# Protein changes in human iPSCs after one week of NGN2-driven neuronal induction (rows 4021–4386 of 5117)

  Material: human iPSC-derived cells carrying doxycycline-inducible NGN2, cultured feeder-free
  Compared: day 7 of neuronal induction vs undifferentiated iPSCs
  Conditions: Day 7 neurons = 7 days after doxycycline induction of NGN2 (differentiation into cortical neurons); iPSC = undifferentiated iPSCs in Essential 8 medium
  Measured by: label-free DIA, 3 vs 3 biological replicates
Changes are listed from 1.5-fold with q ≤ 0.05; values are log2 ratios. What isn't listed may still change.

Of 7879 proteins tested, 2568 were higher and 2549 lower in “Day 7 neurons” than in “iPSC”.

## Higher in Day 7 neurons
ER lumen protein-retaining receptor 2 (KDELR2): +0.9, 3/3 agree; PDZ and LIM domain protein 4 (PDLIM4): +0.9, 3/3 agree; Guanine nucleotide exchange factor DBS (MCF2L): +0.9, 3/3 agree; Vesicle transport protein GOT1B (GOLT1B): +0.9, 3/3 agree; SLAIN motif-containing protein 2 (SLAIN2): +0.9, 3/3 agree; 1-acylglycerol-3-phosphate O-acyltransferase ABHD5 (ABHD5): +0.9, 3/3 agree; Protein transport protein Sec31A (SEC31A): +0.9, 3/3 agree; Histone acetyltransferase KAT6A (KAT6A): +0.9, 3/3 agree; Alsin (ALS2): +0.9, 3/3 agree; Glutaminase kidney isoform, mitochondrial (GLS): +0.9, 3/3 agree; Rab-like protein 6 (RABL6): +0.9, 3/3 agree; Inositol polyphosphate-5-phosphatase A (INPP5A): +0.9, 3/3 agree; AP-3 complex subunit mu-2 (AP3M2): +0.9, 3/3 agree; TSC22 domain family protein 1 (TSC22D1): +0.9, 3/3 agree; Plasminogen receptor (KT) (PLGRKT): +0.9, 3/3 agree.
Beta-1,3-galactosyltransferase 6 (B3GALT6): +0.9, 3/3 agree; Ketosamine-3-kinase (FN3KRP): +0.9, 3/3 agree; Threonine synthase-like 1 (THNSL1): +0.9, 3/3 agree; DnaJ homolog subfamily C member 16 (DNAJC16): +0.9, 3/3 agree; ERO1-like protein alpha (ERO1A): +0.9, 3/3 agree; 14-3-3 protein zeta/delta (YWHAZ): +0.9, 3/3 agree; Vesicle-trafficking protein SEC22b (SEC22B): +0.9, 3/3 agree; NADH dehydrogenase [ubiquinone] iron-sulfur protein 2, mitochondrial (NDUFS2): +0.9, 3/3 agree; Cytochrome c oxidase subunit 6A1, mitochondrial (COX6A1): +0.9, 3/3 agree; ATP synthase F(0) complex subunit e, mitochondrial (ATP5ME): +0.9, 3/3 agree; WD repeat-containing protein 41 (WDR41): +0.9, 3/3 agree; Disks large-associated protein 1 (DLGAP1): +0.9, 3/3 agree; Succinate-semialdehyde dehydrogenase, mitochondrial (ALDH5A1): +0.9, 3/3 agree; Pleiotrophin (PTN): +0.9, 3/3 agree; Long-chain fatty acid transport protein 1 (SLC27A1): +0.9, 3/3 agree.
Bridge-like lipid transfer protein family member 3A (BLTP3A): +0.9, 3/3 agree; E3 ubiquitin-protein ligase MARCHF5 (MARCHF5): +0.9, 3/3 agree; Pterin-4-alpha-carbinolamine dehydratase 2 (PCBD2): +0.9, 3/3 agree; Vacuolar protein-sorting-associated protein 25 (VPS25): +0.9, 3/3 agree; Katanin p80 WD40 repeat-containing subunit B1 (KATNB1): +0.9, 3/3 agree; Segment polarity protein dishevelled homolog DVL-1 (DVL1): +0.9, 3/3 agree; V-type proton ATPase 16 kDa proteolipid subunit c (ATP6V0C): +0.9, 3/3 agree; Pleckstrin homology domain-containing family A member 8 (PLEKHA8): +0.9, 3/3 agree; Neuralized-like protein 4 (NEURL4): +0.9, 3/3 agree; Cytosolic acyl coenzyme A thioester hydrolase (ACOT7): +0.9, 3/3 agree; NADH-ubiquinone oxidoreductase chain 5 (MT-ND5): +0.9, 3/3 agree; Ubiquitin thioesterase otulin (OTULIN): +0.9, 3/3 agree; Insulin-like growth factor 2 mRNA-binding protein 2 (IGF2BP2): +0.9, 3/3 agree; Macoilin (MACO1): +0.9, 3/3 agree; Sorting nexin-6 (SNX6): +0.9, 3/3 agree.
AP-4 complex subunit mu-1 (AP4M1): +0.9, 3/3 agree; STE20-like serine/threonine-protein kinase (SLK): +0.9, 3/3 agree; Long-chain fatty acid transport protein 4 (SLC27A4): +0.9, 3/3 agree; Dynamin-like GTPase OPA1, mitochondrial (OPA1): +0.9, 3/3 agree; ATP synthase F(0) complex subunit g, mitochondrial (ATP5MG): +0.9, 3/3 agree; BTB/POZ domain-containing protein 9 (BTBD9): +0.9, 3/3 agree; GPI-N-acetylgalactosamine transferase PGAP4 (PGAP4): +0.9, 3/3 agree; Mitoguardin 2 (MIGA2): +0.9, 3/3 agree; RalA-binding protein 1 (RALBP1): +0.9, 3/3 agree; Fasciculation and elongation protein zeta-1 (FEZ1): +0.9, 3/3 agree; Intraflagellar transport protein 140 homolog (IFT140): +0.9, 3/3 agree; TBC1 domain family member 2B (TBC1D2B): +0.9, 3/3 agree; Intraflagellar transport protein 27 homolog (IFT27): +0.9, 3/3 agree; Septin-11 (SEPTIN11): +0.9, 3/3 agree; Phosphatidylinositol 4-kinase beta (PI4KB): +0.9, 3/3 agree.
Lysosomal alpha-mannosidase (MAN2B1): +0.9, 3/3 agree; NADH dehydrogenase [ubiquinone] 1 alpha subcomplex subunit 11 (NDUFA11): +0.9, 3/3 agree; Activin receptor type-1B (ACVR1B): +0.9, 3/3 agree; Anthrax toxin receptor 2 (ANTXR2): +0.9, 3/3 agree; Asparaginyl-tRNA synthetase (NARS2): +0.9, 3/3 agree; DnaJ homolog subfamily B member 4 (DNAJB4): +0.9, 3/3 agree; ATP synthase F(1) complex subunit beta, mitochondrial (ATP5F1B): +0.9, 3/3 agree; Zinc finger MIZ domain-containing protein 1 (ZMIZ1): +0.9, 3/3 agree; Secretory carrier-associated membrane protein 3 (SCAMP3): +0.9, 3/3 agree; RNA-binding protein MEX3D (MEX3D): +0.9, 3/3 agree; Superkiller complex protein 2 (SKIC2): +0.9, 3/3 agree; Transcriptional regulator ATRX (ATRX): +0.9, 3/3 agree; Neuron navigator 2 (NAV2): +0.9, 3/3 agree; Phospholipid-transporting ATPase IF (ATP11B): +0.9, 3/3 agree; Protein O-mannosyl-transferase TMEM260 (TMEM260): +0.9, 3/3 agree.
ATP synthase F(1) complex subunit alpha, mitochondrial (ATP5F1A): +0.9, 3/3 agree; Surfeit locus protein 1 (SURF1): +0.9, 3/3 agree; NADH dehydrogenase [ubiquinone] 1 alpha subcomplex subunit 10, mitochondrial (NDUFA10): +0.9, 3/3 agree; N-lysine methyltransferase SMYD2 (SMYD2): +0.9, 3/3 agree; Necdin (NDN): +0.9, 3/3 agree; Non-selective voltage-gated ion channel VDAC2 (VDAC2): +0.9, 3/3 agree; F-box/WD repeat-containing protein 2 (FBXW2): +0.9, 3/3 agree; Delta(3,5)-Delta(2,4)-dienoyl-CoA isomerase, mitochondrial (ECH1): +0.9, 3/3 agree; Pre-mRNA-processing factor 40 homolog B (PRPF40B): +0.9, 3/3 agree; NADH dehydrogenase [ubiquinone] 1 beta subcomplex subunit 3 (NDUFB3): +0.9, 3/3 agree; Sphingosine-1-phosphate phosphatase 1 (SGPP1): +0.9, 2/2 agree; Transcription initiation factor IIA subunit 2 (GTF2A2): +0.9, 2/2 agree; Adenosylhomocysteinase 3 (AHCYL2): +0.9, 3/3 agree; Transmembrane emp24 domain-containing protein 7 (TMED7): +0.9, 3/3 agree; Phospholipid hydroperoxide glutathione peroxidase GPX4 (GPX4): +0.9, 3/3 agree.
Endoribonuclease Dicer (DICER1): +0.9, 3/3 agree; Enoyl-CoA hydratase, mitochondrial (ECHS1): +0.9, 3/3 agree; Trafficking protein particle complex subunit 2 (TRAPPC2/TRAPPC2B): +0.9, 3/3 agree; Tumor suppressor candidate gene 1 protein (TUSC1): +0.9, 3/3 agree; Patatin-like phospholipase domain-containing protein 4 (PNPLA4): +0.9, 3/3 agree; Probable serine carboxypeptidase CPVL (CPVL): +0.9, 3/3 agree; E3 ubiquitin-protein ligase RNF13 (RNF13): +0.9, 3/3 agree; MAP7 domain-containing protein 1 (MAP7D1): +0.9, 3/3 agree; Fumarate hydratase, mitochondrial (FH): +0.9, 3/3 agree; Breast cancer metastasis-suppressor 1-like protein (BRMS1L): +0.9, 3/3 agree; AP-3 complex subunit sigma-1 (AP3S1): +0.9, 3/3 agree; Sideroflexin-1 (SFXN1): +0.9, 3/3 agree; Guanine nucleotide-binding protein G(i) subunit alpha-2 (GNAI2): +0.9, 3/3 agree; AP-1 complex subunit sigma-1A (AP1S1): +0.9, 3/3 agree; WD repeat-containing protein 54 (WDR54): +0.9, 3/3 agree.
CUGBP Elav-like family member 2 (CELF2): +0.9, 3/3 agree; Kelch repeat and BTB domain-containing protein 6 (KBTBD6): +0.9, 3/3 agree; Ras-related protein Rab-21 (RAB21): +0.9, 3/3 agree; DIS3-like exonuclease 2 (DIS3L2): +0.9, 3/3 agree; NADH dehydrogenase [ubiquinone] flavoprotein 1, mitochondrial (NDUFV1): +0.9, 3/3 agree; Alpha-ketoglutarate-dependent dioxygenase FTO (FTO): +0.9, 3/3 agree; NADH dehydrogenase [ubiquinone] 1 alpha subcomplex subunit 5 (NDUFA5): +0.9, 3/3 agree; NADH dehydrogenase [ubiquinone] 1 beta subcomplex subunit 9 (NDUFB9): +0.9, 3/3 agree; GPI ethanolamine phosphate transferase 3, catalytic subunit (PIGO): +0.9, 3/3 agree; DNA topoisomerase 2-beta (TOP2B): +0.9, 3/3 agree; Kelch-like protein 13 (KLHL13): +0.9, 3/3 agree; Cytochrome c oxidase subunit 6C (COX6C): +0.9, 3/3 agree; UDP-N-acetylglucosamine transferase subunit ALG13 (ALG13): +0.9, 3/3 agree; Starch-binding domain-containing protein 1 (STBD1): +0.9, 3/3 agree; Rab-like protein 2A (RABL2A): +0.9, 3/3 agree.
NADH dehydrogenase [ubiquinone] iron-sulfur protein 3, mitochondrial (NDUFS3): +0.9, 3/3 agree; DDB1- and CUL4-associated factor 5 (DCAF5): +0.9, 3/3 agree; Phosphatidylinositol-3,5-bisphosphate 3-phosphatase MTMR6 (MTMR6): +0.9, 3/3 agree; N-sulphoglucosamine sulphohydrolase (SGSH): +0.9, 3/3 agree; NADH dehydrogenase [ubiquinone] flavoprotein 2, mitochondrial (NDUFV2): +0.9, 3/3 agree; Optic atrophy 3 protein (OPA3): +0.9, 3/3 agree; N-acetylneuraminate-9-phosphate synthase (NANS): +0.9, 3/3 agree; Exopolyphosphatase PRUNE1 (PRUNE1): +0.9, 3/3 agree; Guanine nucleotide exchange factor VAV3 (VAV3): +0.9, 3/3 agree; NADH-ubiquinone oxidoreductase chain 4 (MT-ND4): +0.9, 3/3 agree; Ubiquinone biosynthesis protein COQ9, mitochondrial (COQ9): +0.9, 3/3 agree; Charged multivesicular body protein 2a (CHMP2A): +0.9, 3/3 agree; Transmembrane protein 192 (TMEM192): +0.9, 3/3 agree; Rho guanine nucleotide exchange factor 11 (ARHGEF11): +0.9, 3/3 agree; Cyclin-dependent kinase 16 (CDK16): +0.9, 3/3 agree.
Opioid growth factor receptor (OGFR): +0.9, 3/3 agree; Protein C10 (C12orf57): +0.9, 3/3 agree; Nucleobindin-2 (NUCB2): +0.9, 3/3 agree; Serpin B9 (SERPINB9): +0.9, 3/3 agree; Actin, cytoplasmic 2 (ACTG1): +0.9, 3/3 agree; Mucosa-associated lymphoid tissue lymphoma translocation protein 1 (MALT1): +0.9, 3/3 agree; FERM domain-containing protein 5 (FRMD5): +0.9, 3/3 agree; Osteopetrosis-associated transmembrane protein 1 (OSTM1): +0.9, 2/2 agree; Constitutive coactivator of PPAR-gamma-like protein 2 (FAM120C): +0.9, 3/3 agree; Peroxisomal ATPase PEX6 (PEX6): +0.9, 3/3 agree; Transforming acidic coiled-coil-containing protein 2 (TACC2): +0.9, 3/3 agree; 2-oxoglutarate dehydrogenase complex component E1 (OGDH): +0.9, 3/3 agree; WD repeat-containing protein 81 (WDR81): +0.9, 3/3 agree; Folliculin (FLCN): +0.9, 3/3 agree; Drebrin-like protein (DBNL): +0.8, 3/3 agree.
Glycerol-3-phosphate dehydrogenase, mitochondrial (GPD2): +0.8, 3/3 agree; Protein FAM221A (FAM221A): +0.8, 3/3 agree; Dipeptidyl peptidase 8 (DPP8): +0.8, 3/3 agree; Desumoylating isopeptidase 1 (DESI1): +0.8, 3/3 agree; Cytochrome c oxidase subunit 1 (MT-CO1): +0.8, 3/3 agree; ATP synthase F(0) complex subunit k, mitochondrial (ATP5MK): +0.8, 3/3 agree; ADP-ribosylation factor 6 (ARF6): +0.8, 3/3 agree; Protein transport protein Sec23A (SEC23A): +0.8, 3/3 agree; Platelet-activating factor acetylhydrolase IB subunit alpha2 (PAFAH1B2): +0.8, 3/3 agree; ARF GTPase-activating protein GIT2 (GIT2): +0.8, 3/3 agree; DENN domain-containing protein 4B (DENND4B): +0.8, 3/3 agree; Cathepsin D (CTSD): +0.8, 3/3 agree; MAGUK p55 subfamily member 7 (MPP7): +0.8, 3/3 agree; COMM domain-containing protein 10 (COMMD10): +0.8, 3/3 agree; Neurofibromin (NF1): +0.8, 3/3 agree.
sn-1-specific diacylglycerol lipase ABHD11 (ABHD11): +0.8, 3/3 agree; Rab proteins geranylgeranyltransferase component A 2 (CHML): +0.8, 3/3 agree; WD repeat and FYVE domain-containing protein 2 (WDFY2): +0.8, 3/3 agree; Pyruvate dehydrogenase E1 component subunit beta, mitochondrial (PDHB): +0.8, 3/3 agree; Astrocytic phosphoprotein PEA-15 (PEA15): +0.8, 3/3 agree; Mitochondrial adenyl nucleotide antiporter SLC25A24 (SLC25A24): +0.8, 3/3 agree; ATP synthase F(0) complex subunit f, mitochondrial (ATP5MF): +0.8, 3/3 agree; Progestin and adipoQ receptor family member 3 (PAQR3): +0.8, 3/3 agree; Synaptobrevin homolog YKT6 (YKT6): +0.8, 3/3 agree; Protein FAM118A (FAM118A): +0.8, 3/3 agree; Thioredoxin reductase-like selenoprotein T (SELENOT): +0.8, 3/3 agree; V-type proton ATPase subunit S1 (ATP6AP1): +0.8, 3/3 agree; Guanine nucleotide-binding protein G(i) subunit alpha-3 (GNAI3): +0.8, 3/3 agree; Vacuolar-sorting protein SNF8 (SNF8): +0.8, 3/3 agree; IQ motif and SEC7 domain-containing protein 2 (IQSEC2): +0.8, 2/2 agree.
Proto-oncogene tyrosine-protein kinase Src (SRC): +0.8, 3/3 agree; Ubiquinol-cytochrome c reductase complex assembly factor 2 (UQCC2): +0.8, 3/3 agree; Zinc finger protein 37 homolog (ZFP37): +0.8, 3/3 agree.

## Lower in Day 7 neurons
Emerin (EMD): -0.8, 3/3 agree; Anaphase-promoting complex subunit 7 (ANAPC7): -0.8, 3/3 agree; DDB1- and CUL4-associated factor 1 (DCAF1): -0.8, 3/3 agree; DNA-directed RNA polymerase III subunit RPC3 (POLR3C): -0.8, 3/3 agree; RNA polymerase II-associated protein 3 (RPAP3): -0.8, 3/3 agree; Structural maintenance of chromosomes protein 1A (SMC1A): -0.8, 3/3 agree; PALM2-AKAP2 fusion protein (PALM2AKAP2): -0.8, 3/3 agree; DENN domain-containing protein 4C (DENND4C): -0.8, 3/3 agree; Queuine tRNA-ribosyltransferase accessory subunit 2 (QTRT2): -0.8, 3/3 agree; Negative elongation factor E (NELFE): -0.8, 3/3 agree; Galactose mutarotase (GALM): -0.8, 3/3 agree; Serine/threonine-protein kinase 35 (STK35): -0.8, 3/3 agree; Zinc finger MYM-type protein 3 (ZMYM3): -0.8, 3/3 agree; Cyclin-C (CCNC): -0.8, 3/3 agree; DNA-directed RNA polymerase III subunit RPC4 (POLR3D): -0.8, 3/3 agree; Genetic suppressor element 1 (GSE1): -0.8, 3/3 agree; Apoptotic chromatin condensation inducer in the nucleus (ACIN1): -0.8, 3/3 agree; TELO2-interacting protein 1 homolog (TTI1): -0.8, 3/3 agree; Small nuclear ribonucleoprotein-associated proteins B and B' (SNRPB): -0.8, 3/3 agree; Leucine-rich repeat-containing protein 41 (LRRC41): -0.8, 3/3 agree; Ribulose-phosphate 3-epimerase (RPE): -0.8, 3/3 agree; Syntaxin-binding protein 3 (STXBP3): -0.8, 3/3 agree; Proton-coupled zinc antiporter SLC30A1 (SLC30A1): -0.8, 3/3 agree; Large ribosomal subunit protein eL14 (RPL14): -0.8, 3/3 agree; Plastin-3 (PLS3): -0.8, 3/3 agree; Cleavage and polyadenylation specificity factor subunit 1 (CPSF1): -0.8, 3/3 agree; Cell division cycle 5-like protein (CDC5L): -0.8, 3/3 agree; Membrane cofactor protein (CD46): -0.8, 3/3 agree; Zinc finger CCCH domain-containing protein 18 (ZC3H18): -0.8, 3/3 agree; Coiled-coil domain-containing protein 71 (CCDC71): -0.8, 3/3 agree.
High mobility group protein HMG-I/HMG-Y (HMGA1): -0.8, 3/3 agree; Large ribosomal subunit protein eL8 (RPL7A): -0.8, 3/3 agree; Small ribosomal subunit protein uS17 (RPS11): -0.8, 3/3 agree; Pleckstrin homology-like domain family B member 1 (PHLDB1): -0.8, 3/3 agree; Anaphase-promoting complex subunit 1 (ANAPC1): -0.8, 3/3 agree; Latexin (LXN): -0.8, 3/3 agree; Probable helicase senataxin (SETX): -0.8, 3/3 agree; Zinc finger protein 462 (ZNF462): -0.8, 3/3 agree; Torsin-1A-interacting protein 2 (TOR1AIP2): -0.8, 3/3 agree; Pumilio homolog 1 (PUM1): -0.8, 3/3 agree; Transmembrane protein 263 (TMEM263): -0.8, 2/2 agree; Alpha-ketoglutarate-dependent dioxygenase alkB homolog 7, mitochondrial (ALKBH7): -0.8, 3/3 agree; Mitochondrial import receptor subunit TOM20 homolog (TOMM20): -0.8, 2/2 agree; TRAF2 and NCK-interacting protein kinase (TNIK): -0.8, 3/3 agree; Transcription elongation factor SPT5 (SUPT5H): -0.8, 3/3 agree; Paraneoplastic antigen Ma2 (PNMA2): -0.8, 3/3 agree; Zinc finger protein 687 (ZNF687): -0.8, 3/3 agree; Polyglutamine-binding protein 1 (PQBP1): -0.8, 3/3 agree; Tetratricopeptide repeat protein 27 (TTC27): -0.8, 3/3 agree; THO complex subunit 6 (THOC6): -0.8, 3/3 agree; Echinoderm microtubule-associated protein-like 3 (EML3): -0.8, 3/3 agree; ASNSD1 upstream open reading frame protein (ASDURF): -0.8, 3/3 agree; ATP-binding cassette sub-family B member 6 (ABCB6): -0.8, 3/3 agree; Elongator complex protein 4 (ELP4): -0.8, 2/2 agree; Eukaryotic translation initiation factor 3 subunit A (EIF3A): -0.8, 3/3 agree; Zinc finger MYM-type protein 2 (ZMYM2): -0.8, 3/3 agree; C-1-tetrahydrofolate synthase, cytoplasmic (MTHFD1): -0.8, 3/3 agree; Solute carrier family 2, facilitated glucose transporter member 3 (SLC2A3): -0.8, 3/3 agree; WD repeat-containing protein 70 (WDR70): -0.8, 3/3 agree; THO complex subunit 2 (THOC2): -0.8, 3/3 agree.
Large ribosomal subunit protein eL20 (RPL18A): -0.8, 3/3 agree; SURP and G-patch domain-containing protein 1 (SUGP1): -0.8, 3/3 agree; Mitogen-activated protein kinase kinase kinase kinase 3 (MAP4K3): -0.8, 3/3 agree; Origin recognition complex subunit 4 (ORC4): -0.8, 3/3 agree; Ankyrin repeat domain-containing protein 17 (ANKRD17): -0.8, 3/3 agree; Translationally-controlled tumor protein (TPT1): -0.8, 3/3 agree; Caspase-2 (CASP2): -0.8, 3/3 agree; Small ribosomal subunit protein eS1 (RPS3A): -0.8, 3/3 agree; Acetyl-CoA carboxylase 1 (ACACA): -0.8, 3/3 agree; PAX-interacting protein 1 (PAXIP1): -0.8, 3/3 agree; Large ribosomal subunit protein eL24 (RPL24): -0.8, 3/3 agree; Large ribosomal subunit protein uL5 (RPL11): -0.8, 3/3 agree; Serine/threonine-protein kinase VRK3 (VRK3): -0.8, 3/3 agree; Eukaryotic translation initiation factor 3 subunit K (EIF3K): -0.8, 3/3 agree; Small nuclear ribonucleoprotein E (SNRPE): -0.8, 3/3 agree; Zinc finger and SCAN domain-containing protein 25 (ZSCAN25): -0.8, 3/3 agree; Calbindin (CALB1): -0.8, 3/3 agree; ATP-dependent RNA helicase DDX3X (DDX3X): -0.8, 3/3 agree; Fatty acid CoA ligase Acsl3 (ACSL3): -0.8, 3/3 agree; U2 small nuclear ribonucleoprotein B'' (SNRPB2): -0.8, 3/3 agree; Extended synaptotagmin-1 (ESYT1): -0.8, 3/3 agree; Zinc finger protein 775 (ZNF775): -0.8, 3/3 agree; Cyclin-T2 (CCNT2): -0.8, 3/3 agree; Nucleoporin NUP42 (NUP42): -0.8, 3/3 agree; Synaptotagmin-6 (SYT6): -0.8, 3/3 agree; Histone H1t (H1-6): -0.8, 3/3 agree; Inositol 1,4,5-trisphosphate receptor-interacting protein (ITPRIP): -0.8, 3/3 agree; U1 small nuclear ribonucleoprotein C (SNRPC): -0.8, 3/3 agree; Pentatricopeptide repeat-containing protein 1, mitochondrial (PTCD1): -0.8, 3/3 agree; Rho GTPase-activating protein 18 (ARHGAP18): -0.8, 3/3 agree.
Probable ATP-dependent RNA helicase DDX20 (DDX20): -0.8, 3/3 agree; DNA-3-methyladenine glycosylase (MPG): -0.8, 3/3 agree; Peroxiredoxin-4 (PRDX4): -0.8, 3/3 agree; RNA polymerase-associated protein CTR9 homolog (CTR9): -0.8, 3/3 agree; Transcription initiation factor TFIID subunit 9 (TAF9): -0.8, 3/3 agree; Male-specific lethal 1 homolog (MSL1): -0.8, 3/3 agree; Telomere length regulation protein TEL2 homolog (TELO2): -0.8, 3/3 agree; Uronyl 2-sulfotransferase (UST): -0.8, 3/3 agree; Cleavage and polyadenylation specificity factor subunit 4 (CPSF4): -0.8, 3/3 agree; Checkpoint protein HUS1 (HUS1): -0.8, 3/3 agree; Histone deacetylase 1 (HDAC1): -0.8, 3/3 agree; E3 ubiquitin-protein ligase RNF10 (RNF10): -0.8, 2/2 agree; Alpha-2-macroglobulin receptor-associated protein (LRPAP1): -0.8, 3/3 agree; U2 small nuclear ribonucleoprotein A' (SNRPA1): -0.8, 3/3 agree; Microfibrillar-associated protein 1 (MFAP1): -0.8, 3/3 agree; Adipocyte enhancer-binding protein 1 (AEBP1): -0.8, 3/3 agree; Splicing factor 3A subunit 3 (SF3A3): -0.8, 3/3 agree; Pyrroline-5-carboxylate reductase 2 (PYCR2): -0.8, 3/3 agree; 2-iminobutanoate/2-iminopropanoate deaminase (RIDA): -0.8, 3/3 agree; Tubulin--tyrosine ligase-like protein 12 (TTLL12): -0.8, 3/3 agree; Iron-sulfur cluster assembly 2 homolog, mitochondrial (ISCA2): -0.8, 3/3 agree; Nucleoside diphosphate kinase, mitochondrial (NME4): -0.8, 3/3 agree; HAUS augmin-like complex subunit 2 (HAUS2): -0.8, 2/2 agree; Chromatin modification-related protein MEAF6 (MEAF6): -0.8, 3/3 agree; Large ribosomal subunit protein uL22 (RPL17): -0.8, 3/3 agree; Sequestosome-1 (SQSTM1): -0.8, 3/3 agree; Eukaryotic translation initiation factor 3 subunit H (EIF3H): -0.8, 3/3 agree; Serine/threonine-protein phosphatase 2A 65 kDa regulatory subunit A beta isoform (PPP2R1B): -0.8, 3/3 agree; Splicing factor 3B subunit 6 (SF3B6): -0.8, 3/3 agree; E3 ubiquitin-protein ligase RNF130 (RNF130): -0.8, 3/3 agree.
Glutathione peroxidase 7 (GPX7): -0.8, 2/2 agree; Craniofacial development protein 1 (CFDP1): -0.8, 3/3 agree; Calcineurin-binding protein cabin-1 (CABIN1): -0.8, 3/3 agree; Sphingolipid delta(4)-desaturase DES1 (DEGS1): -0.8, 3/3 agree; Nucleoporin SEH1 (SEH1L): -0.8, 3/3 agree; E3 ubiquitin-protein ligase ZNF598 (ZNF598): -0.8, 3/3 agree; Mediator of RNA polymerase II transcription subunit 29 (MED29): -0.8, 3/3 agree; Squalene monooxygenase (SQLE): -0.8, 3/3 agree; Insulin-induced gene 1 protein (INSIG1): -0.8, 2/2 agree; Importin-7 (IPO7): -0.8, 3/3 agree; Splicing factor 1 (SF1): -0.8, 3/3 agree; Disks large homolog 1 (DLG1): -0.8, 3/3 agree; CREB-binding protein (CREBBP): -0.8, 3/3 agree; Large ribosomal subunit protein uL3 (RPL3): -0.8, 3/3 agree; Probable tRNA(His) guanylyltransferase (THG1L): -0.8, 3/3 agree; Tetratricopeptide repeat protein 19, mitochondrial (TTC19): -0.8, 3/3 agree; Proline-rich protein PRCC (PRCC): -0.8, 3/3 agree; Exostosin-2 (EXT2): -0.8, 3/3 agree; Pre-mRNA-splicing regulator WTAP (WTAP): -0.8, 3/3 agree; POU domain, class 2, transcription factor 1 (POU2F1): -0.8, 3/3 agree; Fatty acid synthase (FASN): -0.8, 3/3 agree; Scaffold attachment factor B1 (SAFB): -0.8, 3/3 agree; Peroxisomal trans-2-enoyl-CoA reductase (PECR): -0.8, 3/3 agree; Tropomyosin beta chain (TPM2): -0.8, 3/3 agree; Eukaryotic translation initiation factor 3 subunit L (EIF3L): -0.8, 3/3 agree; Tubulin alpha-1C chain (TUBA1C): -0.8, 3/3 agree; Beta-alanine-activating enzyme (AASDH): -0.8, 2/2 agree; Flap endonuclease 1 (FEN1): -0.8, 3/3 agree; Huntingtin-interacting protein 1-related protein (HIP1R): -0.8, 3/3 agree; WD40 repeat-containing protein SMU1 (SMU1): -0.8, 3/3 agree.
Huntingtin-interacting protein 1 (HIP1): -0.8, 3/3 agree; WD repeat-containing protein 55 (WDR55): -0.8, 3/3 agree; Mitotic checkpoint protein BUB3 (BUB3): -0.8, 3/3 agree; A-kinase anchor protein 8 (AKAP8): -0.8, 3/3 agree; GRIP and coiled-coil domain-containing protein 2 (GCC2): -0.8, 3/3 agree; Small nuclear ribonucleoprotein Sm D2 (SNRPD2): -0.8, 3/3 agree; RNA-binding protein 25 (RBM25): -0.8, 3/3 agree; Large ribosomal subunit protein uL13 (RPL13A): -0.8, 3/3 agree; Polyadenylate-binding protein 1-like (PABPC1L): -0.8, 2/2 agree; Large ribosomal subunit protein uL30 (RPL7): -0.8, 3/3 agree; Inosine-5'-monophosphate dehydrogenase 2 (IMPDH2): -0.8, 3/3 agree; Heterogeneous nuclear ribonucleoproteins C1/C2 (HNRNPC): -0.8, 3/3 agree; StAR-related lipid transfer protein 3 (STARD3): -0.8, 3/3 agree; Transcription initiation factor TFIID subunit 1 (TAF1): -0.8, 3/3 agree; Sodium/potassium-transporting ATPase subunit alpha-1 (ATP1A1): -0.8, 3/3 agree; Integral membrane protein 2C (ITM2C): -0.8, 3/3 agree; Eukaryotic translation initiation factor 3 subunit I (EIF3I): -0.8, 3/3 agree; Syntaxin-6 (STX6): -0.8, 3/3 agree; Protein IWS1 homolog (IWS1): -0.8, 3/3 agree; Matrix metalloproteinase-15 (MMP15): -0.8, 3/3 agree; Sister chromatid cohesion protein PDS5 homolog A (PDS5A): -0.8, 3/3 agree; Sodium- and chloride-dependent creatine transporter 1 (SLC6A8): -0.8, 3/3 agree; Putative heat shock protein HSP 90-alpha A4 (HSP90AA4P): -0.8, 3/3 agree; Large ribosomal subunit protein eL28 (RPL28): -0.8, 3/3 agree; Guanine nucleotide exchange factor subunit RIC1 (RIC1): -0.8, 3/3 agree; Protein-lysine N-trimethyltransferase SMYD5 (SMYD5): -0.8, 3/3 agree; Regulation of nuclear pre-mRNA domain-containing protein 2 (RPRD2): -0.8, 3/3 agree; Mediator of RNA polymerase II transcription subunit 4 (MED4): -0.8, 3/3 agree; N-alpha-acetyltransferase 20 (NAA20): -0.8, 3/3 agree; Vasodilator-stimulated phosphoprotein (VASP): -0.8, 3/3 agree.
Ephrin type-B receptor 3 (EPHB3): -0.8, 3/3 agree; Zinc finger Ran-binding domain-containing protein 2 (ZRANB2): -0.8, 3/3 agree; Nuclear ubiquitous casein and cyclin-dependent kinase substrate 1 (NUCKS1): -0.8, 3/3 agree.